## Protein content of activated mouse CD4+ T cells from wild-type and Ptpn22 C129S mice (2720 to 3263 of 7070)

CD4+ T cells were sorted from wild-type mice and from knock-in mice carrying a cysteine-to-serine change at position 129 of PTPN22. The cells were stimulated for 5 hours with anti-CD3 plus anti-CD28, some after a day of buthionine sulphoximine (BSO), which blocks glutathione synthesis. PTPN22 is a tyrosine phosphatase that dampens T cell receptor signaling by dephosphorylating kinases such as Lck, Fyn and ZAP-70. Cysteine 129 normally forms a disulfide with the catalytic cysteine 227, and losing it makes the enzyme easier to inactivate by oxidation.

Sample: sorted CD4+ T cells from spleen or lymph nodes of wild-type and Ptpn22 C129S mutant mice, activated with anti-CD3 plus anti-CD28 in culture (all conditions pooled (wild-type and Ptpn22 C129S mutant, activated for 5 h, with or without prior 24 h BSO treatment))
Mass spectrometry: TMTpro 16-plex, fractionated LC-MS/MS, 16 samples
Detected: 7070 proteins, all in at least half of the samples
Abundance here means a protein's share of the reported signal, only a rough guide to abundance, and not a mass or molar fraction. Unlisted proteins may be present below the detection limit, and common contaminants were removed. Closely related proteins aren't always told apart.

{"gene": "Sntb1", "amount (ppm)": 56}
{"gene": "Mlh1", "amount (ppm)": 56}
{"gene": "Mrps30", "amount (ppm)": 56}
{"gene": "Ccdc90b", "amount (ppm)": 56}
{"gene": "Fcf1", "amount (ppm)": 56}
{"gene": "Nup35", "amount (ppm)": 56}
{"gene": "Glyctk", "amount (ppm)": 56}
{"gene": "Pgm3", "amount (ppm)": 56}
{"gene": "Smg1", "amount (ppm)": 56}
{"gene": "Rab4b", "amount (ppm)": 56}
{"gene": "Dok2", "amount (ppm)": 56}
{"gene": "Tox4", "amount (ppm)": 56}
{"gene": "Arfgef2", "amount (ppm)": 56}
{"gene": "Clp1", "amount (ppm)": 55}
{"gene": "Rbck1", "amount (ppm)": 55}
{"gene": "Faah", "amount (ppm)": 55}
{"gene": "Ubash3a", "amount (ppm)": 55}
{"gene": "Mat2b", "amount (ppm)": 55}
{"gene": "Macrod1", "amount (ppm)": 55}
{"gene": "Emc2", "amount (ppm)": 55}
{"gene": "Heatr5b", "amount (ppm)": 55}
{"gene": "Ncapd2", "amount (ppm)": 55}
{"gene": "Dhx29", "amount (ppm)": 55}
{"gene": "Pon2", "amount (ppm)": 55}
{"gene": "Tapt1", "amount (ppm)": 55}
{"gene": "Nras", "amount (ppm)": 55}
{"gene": "Znf800", "amount (ppm)": 55}
{"gene": "Gtf2h2", "amount (ppm)": 55}
{"gene": "Med24", "amount (ppm)": 55}
{"gene": "Sh3bgrl3", "amount (ppm)": 55}
{"gene": "Nbeal2", "amount (ppm)": 55}
{"gene": "Nbas", "amount (ppm)": 55}
{"gene": "Micu1", "amount (ppm)": 55}
{"gene": "Ascc3", "amount (ppm)": 55}
{"gene": "Akr7a2", "amount (ppm)": 55}
{"gene": "Stx12", "amount (ppm)": 55}
{"gene": "Mre11", "amount (ppm)": 55}
{"gene": "Bles03", "amount (ppm)": 55}
{"gene": "Nsdhl", "amount (ppm)": 55}
{"gene": "Zmym4", "amount (ppm)": 55}
{"gene": "Fgd3", "amount (ppm)": 54}
{"gene": "Slc38a1", "amount (ppm)": 54}
{"gene": "Cdk5rap3", "amount (ppm)": 54}
{"gene": "Usp48", "amount (ppm)": 54}
{"gene": "Ndufa6", "amount (ppm)": 54}
{"gene": "Cebpz", "amount (ppm)": 54}
{"gene": "Dhrs7", "amount (ppm)": 54}
{"gene": "Exoc1", "amount (ppm)": 54}
{"gene": "Pqbp1", "amount (ppm)": 54}
{"gene": "Zfp825", "amount (ppm)": 54}
{"gene": "Bag5", "amount (ppm)": 54}
{"gene": "Ikbke", "amount (ppm)": 54}
{"gene": "Tbc1d10c", "amount (ppm)": 54}
{"gene": "Junb", "amount (ppm)": 54}
{"gene": "Nr2c2", "amount (ppm)": 54}
{"gene": "Irf8", "amount (ppm)": 54}
{"gene": "Rabep2", "amount (ppm)": 54}
{"gene": "Exoc5", "amount (ppm)": 54}
{"gene": "Cpsf4", "amount (ppm)": 54}
{"gene": "Dlg1", "amount (ppm)": 54}
{"gene": "Tmem71", "amount (ppm)": 54}
{"gene": "Gbp3", "amount (ppm)": 54}
{"gene": "Mrpl48", "amount (ppm)": 54}
{"gene": "Pgls", "amount (ppm)": 54}
{"gene": "Selenof", "amount (ppm)": 54}
{"gene": "Utp3", "amount (ppm)": 54}
{"gene": "Tbrg4", "amount (ppm)": 54}
{"gene": "Spart", "amount (ppm)": 54}
{"gene": "Ebna1bp2", "amount (ppm)": 54}
{"gene": "Eml2", "amount (ppm)": 54}
{"gene": "Eci2", "amount (ppm)": 54}
{"gene": "Bicra", "amount (ppm)": 54}
{"gene": "Kdm2a", "amount (ppm)": 54}
{"gene": "Abraxas2", "amount (ppm)": 54}
{"gene": "Akna", "amount (ppm)": 54}
{"gene": "Thumpd3", "amount (ppm)": 54}
{"gene": "Pip4k2c", "amount (ppm)": 54}
{"gene": "Plcb2", "amount (ppm)": 53}
{"gene": "Actr10", "amount (ppm)": 53}
{"gene": "Nudt16", "amount (ppm)": 53}
{"gene": "Rpl38", "amount (ppm)": 53}
{"gene": "Thumpd2", "amount (ppm)": 53}
{"gene": "Ddah1", "amount (ppm)": 53}
{"gene": "Itgam", "amount (ppm)": 53}
{"gene": "Lsg1", "amount (ppm)": 53}
{"gene": "Tmem11", "amount (ppm)": 53}
{"gene": "Ndufs4", "amount (ppm)": 53}
{"gene": "Heatr3", "amount (ppm)": 53}
{"gene": "Gyg1", "amount (ppm)": 53}
{"gene": "Nrde2", "amount (ppm)": 53}
{"gene": "Psmd4", "amount (ppm)": 53}
{"gene": "Prr14", "amount (ppm)": 53}
{"gene": "Far1", "amount (ppm)": 53}
{"gene": "Upf2", "amount (ppm)": 53}
{"gene": "Txnl4a", "amount (ppm)": 53}
{"gene": "Enoph1", "amount (ppm)": 53}
{"gene": "Rassf1", "amount (ppm)": 53}
{"gene": "Setd1b", "amount (ppm)": 53}
{"gene": "Cep192", "amount (ppm)": 53}
{"gene": "Ubr1", "amount (ppm)": 53}
{"gene": "Eif2b3", "amount (ppm)": 53}
{"gene": "Stx8", "amount (ppm)": 53}
{"gene": "Ltn1", "amount (ppm)": 53}
{"gene": "Nosip", "amount (ppm)": 53}
{"gene": "Fxr1", "amount (ppm)": 53}
{"gene": "Metap1", "amount (ppm)": 52}
{"gene": "Cog4", "amount (ppm)": 52}
{"gene": "Farsa", "amount (ppm)": 52}
{"gene": "Arhgef7", "amount (ppm)": 52}
{"gene": "Kifc5b", "amount (ppm)": 52}
{"gene": "Wdr74", "amount (ppm)": 52}
{"gene": "Gss", "amount (ppm)": 52}
{"gene": "Med17", "amount (ppm)": 52}
{"gene": "Crim1", "amount (ppm)": 52}
{"gene": "Tmed9", "amount (ppm)": 52}
{"gene": "Tbc1d10a", "amount (ppm)": 52}
{"gene": "Dnajc1", "amount (ppm)": 52}
{"gene": "Dph5", "amount (ppm)": 52}
{"gene": "Acat2", "amount (ppm)": 52}
{"gene": "Vps72", "amount (ppm)": 52}
{"gene": "Entpd5", "amount (ppm)": 52}
{"gene": "Ap1g2", "amount (ppm)": 52}
{"gene": "Gmds", "amount (ppm)": 52}
{"gene": "Snx20", "amount (ppm)": 52}
{"gene": "Nelfe", "amount (ppm)": 52}
{"gene": "Llph", "amount (ppm)": 52}
{"gene": "Cd84", "amount (ppm)": 51}
{"gene": "Cbr4", "amount (ppm)": 51}
{"gene": "Riox2", "amount (ppm)": 51}
{"gene": "Kmt2b", "amount (ppm)": 51}
{"gene": "Sdr39u1", "amount (ppm)": 51}
{"gene": "Os9", "amount (ppm)": 51}
{"gene": "Lrch4", "amount (ppm)": 51}
{"gene": "Tspan13", "amount (ppm)": 51}
{"gene": "Pigk", "amount (ppm)": 51}
{"gene": "Hpf1", "amount (ppm)": 51}
{"gene": "Cog3", "amount (ppm)": 51}
{"gene": "Mapkapk2", "amount (ppm)": 51}
{"gene": "Fli1", "amount (ppm)": 51}
{"gene": "Zcchc8", "amount (ppm)": 51}
{"gene": "Rps29", "amount (ppm)": 51}
{"gene": "Gmfb", "amount (ppm)": 51}
{"gene": "Zbtb11", "amount (ppm)": 51}
{"gene": "Siae", "amount (ppm)": 51}
{"gene": "Znf330", "amount (ppm)": 51}
{"gene": "Arhgap18", "amount (ppm)": 51}
{"gene": "Xpc", "amount (ppm)": 51}
{"gene": "Aamp", "amount (ppm)": 51}
{"gene": "Nme3", "amount (ppm)": 51}
{"gene": "Nsmce4a", "amount (ppm)": 51}
{"gene": "Clcn7", "amount (ppm)": 51}
{"gene": "Crtc3", "amount (ppm)": 51}
{"gene": "Cpa3", "amount (ppm)": 50}
{"gene": "Clk3", "amount (ppm)": 50}
{"gene": "Denr", "amount (ppm)": 50}
{"gene": "Nt5e", "amount (ppm)": 50}
{"gene": "Hook3", "amount (ppm)": 50}
{"gene": "Mapk3", "amount (ppm)": 50}
{"gene": "Nelfcd", "amount (ppm)": 50}
{"gene": "Isg20", "amount (ppm)": 50}
{"gene": "H6pd", "amount (ppm)": 50}
{"gene": "Rsrc2", "amount (ppm)": 50}
{"gene": "Glipr2", "amount (ppm)": 50}
{"gene": "Ubxn4", "amount (ppm)": 50}
{"gene": "Thoc3", "amount (ppm)": 50}
{"gene": "Rap2b", "amount (ppm)": 50}
{"gene": "Eif2b4", "amount (ppm)": 50}
{"gene": "Irgm2", "amount (ppm)": 50}
{"gene": "Uchl5", "amount (ppm)": 50}
{"gene": "Epsti1", "amount (ppm)": 50}
{"gene": "Cd3d", "amount (ppm)": 50}
{"gene": "Naa35", "amount (ppm)": 50}
{"gene": "Rfx5", "amount (ppm)": 49}
{"gene": "Dars2", "amount (ppm)": 49}
{"gene": "Dmxl1", "amount (ppm)": 49}
{"gene": "Nucb1", "amount (ppm)": 49}
{"gene": "Dpm1", "amount (ppm)": 49}
{"gene": "Serpinb6b", "amount (ppm)": 49}
{"gene": "Acad10", "amount (ppm)": 49}
{"gene": "Wbp4", "amount (ppm)": 49}
{"gene": "Hells", "amount (ppm)": 49}
{"gene": "Hint1", "amount (ppm)": 49}
{"gene": "Cope", "amount (ppm)": 49}
{"gene": "Nt5c2", "amount (ppm)": 49}
{"gene": "Syne2", "amount (ppm)": 49}
{"gene": "Sit1", "amount (ppm)": 49}
{"gene": "Gnpat", "amount (ppm)": 49}
{"gene": "Pfkm", "amount (ppm)": 49}
{"gene": "Nisch", "amount (ppm)": 49}
{"gene": "Rars2", "amount (ppm)": 49}
{"gene": "Ercc2", "amount (ppm)": 49}
{"gene": "Yars2", "amount (ppm)": 49}
{"gene": "Smyd5", "amount (ppm)": 49}
{"gene": "Cnot9", "amount (ppm)": 49}
{"gene": "Plekho2", "amount (ppm)": 49}
{"gene": "Srsf11", "amount (ppm)": 49}
{"gene": "Sap30l", "amount (ppm)": 49}
{"gene": "Fubp3", "amount (ppm)": 49}
{"gene": "Kat6a", "amount (ppm)": 49}
{"gene": "Ndufb6", "amount (ppm)": 48}
{"gene": "Rbm33", "amount (ppm)": 48}
{"gene": "Usp36", "amount (ppm)": 48}
{"gene": "Stxbp2", "amount (ppm)": 48}
{"gene": "Ncapg", "amount (ppm)": 48}
{"gene": "Ncbp2", "amount (ppm)": 48}
{"gene": "Pgm2l1", "amount (ppm)": 48}
{"gene": "Brcc3", "amount (ppm)": 48}
{"gene": "Aspscr1", "amount (ppm)": 48}
{"gene": "Foxp1", "amount (ppm)": 48}
{"gene": "Kif1b", "amount (ppm)": 48}
{"gene": "Rtn1", "amount (ppm)": 48}
{"gene": "Ufc1", "amount (ppm)": 48}
{"gene": "Phf8", "amount (ppm)": 48}
{"gene": "Pten", "amount (ppm)": 48}
{"gene": "Tbck", "amount (ppm)": 48}
{"gene": "Prmt3", "amount (ppm)": 48}
{"gene": "Ints10", "amount (ppm)": 48}
{"gene": "Nubp1", "amount (ppm)": 48}
{"gene": "Trmt2a", "amount (ppm)": 48}
{"gene": "Abi3", "amount (ppm)": 48}
{"gene": "Cript", "amount (ppm)": 48}
{"gene": "Morc2a", "amount (ppm)": 48}
{"gene": "Vcam1", "amount (ppm)": 48}
{"gene": "Smap1", "amount (ppm)": 48}
{"gene": "Slc25a13", "amount (ppm)": 48}
{"gene": "Adpgk", "amount (ppm)": 48}
{"gene": "Lsm1", "amount (ppm)": 48}
{"gene": "Ubn1", "amount (ppm)": 48}
{"gene": "Nup37", "amount (ppm)": 48}
{"gene": "Slc25a22", "amount (ppm)": 48}
{"gene": "Mief1", "amount (ppm)": 48}
{"gene": "Csprs", "amount (ppm)": 48}
{"gene": "Gcc1", "amount (ppm)": 48}
{"gene": "Krt8", "amount (ppm)": 48}
{"gene": "Mrps27", "amount (ppm)": 48}
{"gene": "Alkbh5", "amount (ppm)": 48}
{"gene": "Trmt5", "amount (ppm)": 48}
{"gene": "Kif13b", "amount (ppm)": 48}
{"gene": "Brox", "amount (ppm)": 47}
{"gene": "Chd1l", "amount (ppm)": 47}
{"gene": "Ccm2", "amount (ppm)": 47}
{"gene": "Tpm4", "amount (ppm)": 47}
{"gene": "Suds3", "amount (ppm)": 47}
{"gene": "Stxbp5", "amount (ppm)": 47}
{"gene": "Strn4", "amount (ppm)": 47}
{"gene": "Cd247", "amount (ppm)": 47}
{"gene": "Poll", "amount (ppm)": 47}
{"gene": "Lamp2", "amount (ppm)": 47}
{"gene": "Nars2", "amount (ppm)": 47}
{"gene": "Itgad", "amount (ppm)": 47}
{"gene": "Rpe", "amount (ppm)": 47}
{"gene": "Wipi2", "amount (ppm)": 47}
{"gene": "Tsc22d4", "amount (ppm)": 47}
{"gene": "Zpr1", "amount (ppm)": 47}
{"gene": "Gfus", "amount (ppm)": 47}
{"gene": "Mtmr1", "amount (ppm)": 47}
{"gene": "Poglut1", "amount (ppm)": 47}
{"gene": "Daam1", "amount (ppm)": 47}
{"gene": "Hnrnph2", "amount (ppm)": 47}
{"gene": "Them4", "amount (ppm)": 47}
{"gene": "Htt", "amount (ppm)": 47}
{"gene": "Mrps22", "amount (ppm)": 47}
{"gene": "Chmp5", "amount (ppm)": 47}
{"gene": "Mapre2", "amount (ppm)": 47}
{"gene": "Ripk1", "amount (ppm)": 47}
{"gene": "Mios", "amount (ppm)": 47}
{"gene": "Ankrd11", "amount (ppm)": 47}
{"gene": "Wdr55", "amount (ppm)": 47}
{"gene": "Hira", "amount (ppm)": 47}
{"gene": "Cbfb", "amount (ppm)": 47}
{"gene": "Cdkal1", "amount (ppm)": 47}
{"gene": "Pin1", "amount (ppm)": 46}
{"gene": "Q80X32", "amount (ppm)": 46}
{"gene": "Ndufaf2", "amount (ppm)": 46}
{"gene": "Gk", "amount (ppm)": 46}
{"gene": "Mthfsl", "amount (ppm)": 46}
{"gene": "Tars2", "amount (ppm)": 46}
{"gene": "Bysl", "amount (ppm)": 46}
{"gene": "Tex264", "amount (ppm)": 46}
{"gene": "Myl12b", "amount (ppm)": 46}
{"gene": "Dhfr", "amount (ppm)": 46}
{"gene": "Phf20l1", "amount (ppm)": 46}
{"gene": "Dnajc10", "amount (ppm)": 46}
{"gene": "Nipsnap3b", "amount (ppm)": 46}
{"gene": "Utp25", "amount (ppm)": 46}
{"gene": "Ndufb5", "amount (ppm)": 46}
{"gene": "Znf346", "amount (ppm)": 46}
{"gene": "Stx4", "amount (ppm)": 46}
{"gene": "Otulin", "amount (ppm)": 46}
{"gene": "Atad1", "amount (ppm)": 46}
{"gene": "Hirip3", "amount (ppm)": 46}
{"gene": "Gtf3c3", "amount (ppm)": 46}
{"gene": "Clk1", "amount (ppm)": 46}
{"gene": "Ndufaf1", "amount (ppm)": 46}
{"gene": "Elmod2", "amount (ppm)": 46}
{"gene": "Kdm6a", "amount (ppm)": 46}
{"gene": "Slc12a4", "amount (ppm)": 46}
{"gene": "Cep57", "amount (ppm)": 46}
{"gene": "Brd3", "amount (ppm)": 46}
{"gene": "Ndufb3", "amount (ppm)": 46}
{"gene": "Elf1", "amount (ppm)": 46}
{"gene": "Cdt1", "amount (ppm)": 46}
{"gene": "Ddrgk1", "amount (ppm)": 45}
{"gene": "Pfdn5", "amount (ppm)": 45}
{"gene": "Inpp5f", "amount (ppm)": 45}
{"gene": "B4galt1", "amount (ppm)": 45}
{"gene": "Spata13", "amount (ppm)": 45}
{"gene": "Scyl1", "amount (ppm)": 45}
{"gene": "Nsmce1", "amount (ppm)": 45}
{"gene": "Pecam1", "amount (ppm)": 45}
{"gene": "Nelfa", "amount (ppm)": 45}
{"gene": "Ube2j1", "amount (ppm)": 45}
{"gene": "Gmppa", "amount (ppm)": 45}
{"gene": "Osbpl11", "amount (ppm)": 45}
{"gene": "Lpcat3", "amount (ppm)": 45}
{"gene": "Asap1", "amount (ppm)": 45}
{"gene": "Hsf1", "amount (ppm)": 45}
{"gene": "Nfyc", "amount (ppm)": 45}
{"gene": "Nfrkb", "amount (ppm)": 45}
{"gene": "Rab21", "amount (ppm)": 45}
{"gene": "Ndufb4", "amount (ppm)": 45}
{"gene": "Fnta", "amount (ppm)": 45}
{"gene": "Napg", "amount (ppm)": 45}
{"gene": "Pin4", "amount (ppm)": 45}
{"gene": "Trim56", "amount (ppm)": 45}
{"gene": "Taf9", "amount (ppm)": 45}
{"gene": "Zw10", "amount (ppm)": 45}
{"gene": "Pus7", "amount (ppm)": 45}
{"gene": "Trex1", "amount (ppm)": 45}
{"gene": "Stk17b", "amount (ppm)": 45}
{"gene": "Gm10110", "amount (ppm)": 44}
{"gene": "Cul4a", "amount (ppm)": 44}
{"gene": "Cd274", "amount (ppm)": 44}
{"gene": "Lpcat2", "amount (ppm)": 44}
{"gene": "Mpp1", "amount (ppm)": 44}
{"gene": "Tex2", "amount (ppm)": 44}
{"gene": "Fkbp8", "amount (ppm)": 44}
{"gene": "Rb1", "amount (ppm)": 44}
{"gene": "Skic2", "amount (ppm)": 44}
{"gene": "Stx6", "amount (ppm)": 44}
{"gene": "Sh3glb1", "amount (ppm)": 44}
{"gene": "Cyld", "amount (ppm)": 44}
{"gene": "Adh1", "amount (ppm)": 44}
{"gene": "H3-3a/H3-5", "amount (ppm)": 44}
{"gene": "Ampd3", "amount (ppm)": 44}
{"gene": "Zfp729a", "amount (ppm)": 44}
{"gene": "Fto", "amount (ppm)": 44}
{"gene": "Ifit1", "amount (ppm)": 44}
{"gene": "Tmt1a", "amount (ppm)": 44}
{"gene": "Ttc33", "amount (ppm)": 44}
{"gene": "Srcap", "amount (ppm)": 44}
{"gene": "Col1a1", "amount (ppm)": 44}
{"gene": "Osgep", "amount (ppm)": 44}
{"gene": "Mcrs1", "amount (ppm)": 44}
{"gene": "Wdr26", "amount (ppm)": 44}
{"gene": "Lyrm4", "amount (ppm)": 44}
{"gene": "Rrp1b", "amount (ppm)": 44}
{"gene": "Parvg", "amount (ppm)": 44}
{"gene": "Gpatch11", "amount (ppm)": 44}
{"gene": "Gmeb1", "amount (ppm)": 44}
{"gene": "Q6PIU9", "amount (ppm)": 44}
{"gene": "Pdcl3", "amount (ppm)": 44}
{"gene": "Myh1", "amount (ppm)": 44}
{"gene": "Zc3h7a", "amount (ppm)": 44}
{"gene": "Chd1", "amount (ppm)": 44}
{"gene": "Klkb1", "amount (ppm)": 44}
{"gene": "Golga5", "amount (ppm)": 44}
{"gene": "Dctn3", "amount (ppm)": 44}
{"gene": "Hmbs", "amount (ppm)": 44}
{"gene": "Ecsit", "amount (ppm)": 44}
{"gene": "Cltb", "amount (ppm)": 44}
{"gene": "Ints5", "amount (ppm)": 44}
{"gene": "Tlk2", "amount (ppm)": 44}
{"gene": "Nsa2", "amount (ppm)": 43}
{"gene": "Ncoa6", "amount (ppm)": 43}
{"gene": "Itpkb", "amount (ppm)": 43}
{"gene": "rp9", "amount (ppm)": 43}
{"gene": "Idi1", "amount (ppm)": 43}
{"gene": "Traf5", "amount (ppm)": 43}
{"gene": "H2-Q7/H2-Q9", "amount (ppm)": 43}
{"gene": "Tbcel", "amount (ppm)": 43}
{"gene": "Prkaca", "amount (ppm)": 43}
{"gene": "Selenow", "amount (ppm)": 43}
{"gene": "Trmt112", "amount (ppm)": 43}
{"gene": "Elob", "amount (ppm)": 43}
{"gene": "Ndc80", "amount (ppm)": 43}
{"gene": "Mrpl55", "amount (ppm)": 43}
{"gene": "S100a10", "amount (ppm)": 43}
{"gene": "Rragc", "amount (ppm)": 43}
{"gene": "Ptgs1", "amount (ppm)": 43}
{"gene": "Ptcd3", "amount (ppm)": 43}
{"gene": "Uap1l1", "amount (ppm)": 43}
{"gene": "Slc7a5", "amount (ppm)": 43}
{"gene": "Phf23", "amount (ppm)": 43}
{"gene": "Prss34", "amount (ppm)": 43}
{"gene": "Cd68", "amount (ppm)": 43}
{"gene": "Tp53rkb", "amount (ppm)": 43}
{"gene": "Sgta", "amount (ppm)": 43}
{"gene": "Coq9", "amount (ppm)": 43}
{"gene": "Sirt7", "amount (ppm)": 43}
{"gene": "Anapc7", "amount (ppm)": 43}
{"gene": "S100a11", "amount (ppm)": 43}
{"gene": "Mrpl58", "amount (ppm)": 43}
{"gene": "Apip", "amount (ppm)": 43}
{"gene": "Pxn", "amount (ppm)": 43}
{"gene": "Ero1b", "amount (ppm)": 43}
{"gene": "Ap3s1", "amount (ppm)": 43}
{"gene": "Carm1", "amount (ppm)": 43}
{"gene": "Dhx30", "amount (ppm)": 43}
{"gene": "Rassf5", "amount (ppm)": 43}
{"gene": "C1qbp", "amount (ppm)": 43}
{"gene": "Strn3", "amount (ppm)": 43}
{"gene": "Coq6", "amount (ppm)": 42}
{"gene": "Tagap", "amount (ppm)": 42}
{"gene": "Gmppb", "amount (ppm)": 42}
{"gene": "Fbxo28", "amount (ppm)": 42}
{"gene": "Aacs", "amount (ppm)": 42}
{"gene": "Znf655", "amount (ppm)": 42}
{"gene": "Gigyf2", "amount (ppm)": 42}
{"gene": "Psmb6", "amount (ppm)": 42}
{"gene": "Pcbd2", "amount (ppm)": 42}
{"gene": "Rac1/Rac3", "amount (ppm)": 42}
{"gene": "Coa7", "amount (ppm)": 42}
{"gene": "Stn1", "amount (ppm)": 42}
{"gene": "Rab5b", "amount (ppm)": 42}
{"gene": "Haus3", "amount (ppm)": 42}
{"gene": "Bud23", "amount (ppm)": 42}
{"gene": "Glb1", "amount (ppm)": 42}
{"gene": "Med4", "amount (ppm)": 42}
{"gene": "Selenoo", "amount (ppm)": 42}
{"gene": "Tma16", "amount (ppm)": 42}
{"gene": "Rab1a", "amount (ppm)": 42}
{"gene": "Ifrd1", "amount (ppm)": 42}
{"gene": "Ccnk", "amount (ppm)": 42}
{"gene": "Smg6", "amount (ppm)": 42}
{"gene": "Sppl2a", "amount (ppm)": 42}
{"gene": "Ccdc6", "amount (ppm)": 42}
{"gene": "Cyb5r1", "amount (ppm)": 42}
{"gene": "Scamp4", "amount (ppm)": 42}
{"gene": "Angel2", "amount (ppm)": 42}
{"gene": "Cpm", "amount (ppm)": 42}
{"gene": "Rab24", "amount (ppm)": 42}
{"gene": "Fxr2", "amount (ppm)": 42}
{"gene": "Coasy", "amount (ppm)": 42}
{"gene": "Ptp4a2/Ptp4a1", "amount (ppm)": 41}
{"gene": "Emc4", "amount (ppm)": 41}
{"gene": "Erlec1", "amount (ppm)": 41}
{"gene": "Nemf", "amount (ppm)": 41}
{"gene": "Naxd", "amount (ppm)": 41}
{"gene": "Ep300", "amount (ppm)": 41}
{"gene": "Rrp8", "amount (ppm)": 41}
{"gene": "Ubl5", "amount (ppm)": 41}
{"gene": "Frmd8", "amount (ppm)": 41}
{"gene": "Snx30", "amount (ppm)": 41}
{"gene": "Snip1", "amount (ppm)": 41}
{"gene": "Fcrla", "amount (ppm)": 41}
{"gene": "Scaf1", "amount (ppm)": 41}
{"gene": "Cpox", "amount (ppm)": 41}
{"gene": "Stub1", "amount (ppm)": 41}
{"gene": "Ncstn", "amount (ppm)": 41}
{"gene": "Rpf2", "amount (ppm)": 41}
{"gene": "Sfxn2", "amount (ppm)": 41}
{"gene": "Nln", "amount (ppm)": 41}
{"gene": "Tpd52", "amount (ppm)": 41}
{"gene": "Pars2", "amount (ppm)": 41}
{"gene": "Faim", "amount (ppm)": 41}
{"gene": "Hgsnat", "amount (ppm)": 41}
{"gene": "Ndrg2", "amount (ppm)": 41}
{"gene": "Stk39", "amount (ppm)": 41}
{"gene": "Dguok", "amount (ppm)": 41}
{"gene": "Grap", "amount (ppm)": 41}
{"gene": "Itga2b", "amount (ppm)": 41}
{"gene": "Ccdc25", "amount (ppm)": 40}
{"gene": "C2cd5", "amount (ppm)": 40}
{"gene": "Pelo", "amount (ppm)": 40}
{"gene": "Ncor2", "amount (ppm)": 40}
{"gene": "Pias1", "amount (ppm)": 40}
{"gene": "Mapkapk3", "amount (ppm)": 40}
{"gene": "Wdr37", "amount (ppm)": 40}
{"gene": "Lrrc40", "amount (ppm)": 40}
{"gene": "Dis3l", "amount (ppm)": 40}
{"gene": "Pdpr", "amount (ppm)": 40}
{"gene": "Sash3", "amount (ppm)": 40}
{"gene": "Cirbp", "amount (ppm)": 40}
{"gene": "Sidt1", "amount (ppm)": 40}
{"gene": "Agfg2", "amount (ppm)": 40}
{"gene": "Ppfia4", "amount (ppm)": 40}
{"gene": "Mff", "amount (ppm)": 40}
{"gene": "Clptm1", "amount (ppm)": 40}
{"gene": "Trim65", "amount (ppm)": 40}
{"gene": "Reep5", "amount (ppm)": 40}
{"gene": "Itpa", "amount (ppm)": 40}
{"gene": "LRWD1", "amount (ppm)": 40}
{"gene": "Naa16", "amount (ppm)": 40}
{"gene": "Lsm7", "amount (ppm)": 40}
{"gene": "Zbtb14", "amount (ppm)": 40}
{"gene": "Oas1a", "amount (ppm)": 40}
{"gene": "Nup43", "amount (ppm)": 40}
{"gene": "Mllt3", "amount (ppm)": 40}
{"gene": "Mrps16", "amount (ppm)": 40}
{"gene": "Atl2", "amount (ppm)": 40}
{"gene": "Pitpnb", "amount (ppm)": 40}
{"gene": "Snrpd3", "amount (ppm)": 40}
{"gene": "Eif1ax", "amount (ppm)": 40}
{"gene": "Mlycd", "amount (ppm)": 40}
{"gene": "Pwwp3a", "amount (ppm)": 40}
{"gene": "Ythdf1", "amount (ppm)": 40}
{"gene": "Mrps15", "amount (ppm)": 40}
{"gene": "Nlrx1", "amount (ppm)": 40}
{"gene": "RtcA", "amount (ppm)": 40}
{"gene": "Ccs", "amount (ppm)": 40}
{"gene": "Rnaseh2b", "amount (ppm)": 40}
{"gene": "Efr3a", "amount (ppm)": 40}
{"gene": "Nudt5", "amount (ppm)": 40}
{"gene": "Ptpn12", "amount (ppm)": 40}
{"gene": "Znfx1", "amount (ppm)": 40}
{"gene": "Mydgf", "amount (ppm)": 40}
{"gene": "Bcl10", "amount (ppm)": 40}
{"gene": "Arpc1a", "amount (ppm)": 39}
{"gene": "Usp19", "amount (ppm)": 39}
{"gene": "Ccdc51", "amount (ppm)": 39}
{"gene": "Eif2ak4", "amount (ppm)": 39}
{"gene": "Slc25a51", "amount (ppm)": 39}
{"gene": "Anxa4", "amount (ppm)": 39}
{"gene": "Mocs3", "amount (ppm)": 39}
{"gene": "Eef1e1", "amount (ppm)": 39}
{"gene": "Ints8", "amount (ppm)": 39}
{"gene": "Klf3", "amount (ppm)": 39}
{"gene": "Camk1d", "amount (ppm)": 39}
{"gene": "Myh14", "amount (ppm)": 39}
{"gene": "Rtf2", "amount (ppm)": 39}
{"gene": "Atp2a1", "amount (ppm)": 39}
{"gene": "Gfer", "amount (ppm)": 39}
{"gene": "Vps50", "amount (ppm)": 39}
{"gene": "Eloc", "amount (ppm)": 39}
{"gene": "Nsun5", "amount (ppm)": 39}
{"gene": "Cyba", "amount (ppm)": 39}
{"gene": "Ehd4", "amount (ppm)": 39}
{"gene": "Vps52", "amount (ppm)": 39}
{"gene": "Naca", "amount (ppm)": 39}
{"gene": "Stat2", "amount (ppm)": 39}
{"gene": "Dpy19l1", "amount (ppm)": 39}
{"gene": "Cytip", "amount (ppm)": 39}
{"gene": "Surf1", "amount (ppm)": 39}